Title: S100A4 Protein S100 in Felis catus

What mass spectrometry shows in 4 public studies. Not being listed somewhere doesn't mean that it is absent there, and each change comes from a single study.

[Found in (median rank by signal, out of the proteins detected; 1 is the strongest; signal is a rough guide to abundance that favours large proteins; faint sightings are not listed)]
  connective tissue	no. 120 of 1800 (1 study)
  adipose tissue	no. 210 of 350 (1 study)
  blood serum	no. 640 of 1600 (1 study)
  skeletal muscle	no. 1100 of 2100 (1 study)
  oocytes	no. 1400 of 3200 (1 study)
  renal medulla	no. 1400 of 2400 (1 study)